# EDEM3 – alpha-1,2-Mannosidase in Gallus gallus

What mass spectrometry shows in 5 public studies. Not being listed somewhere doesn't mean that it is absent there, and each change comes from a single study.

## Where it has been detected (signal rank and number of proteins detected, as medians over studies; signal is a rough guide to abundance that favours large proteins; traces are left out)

  embryonic fibroblasts — no. 1600 of 2300 (1 study)
  DT40 cells — no. 2700 of 6100 (1 study)
  bursa of Fabricius (Gallus gallus with Reticuloendotheliosis virus) — no. 3500 of 5600 (1 study)
  chondrogenic micromass culture — no. 3700 of 5900 (1 study)

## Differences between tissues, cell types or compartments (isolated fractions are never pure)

  Gallus gallus embryo cells; migrasomes (collagen) vs cell body: 2.5-fold higher (n=3)
  Gallus gallus embryo cells; migrasomes (trypsin) vs cell body: 2.2-fold higher (n=2)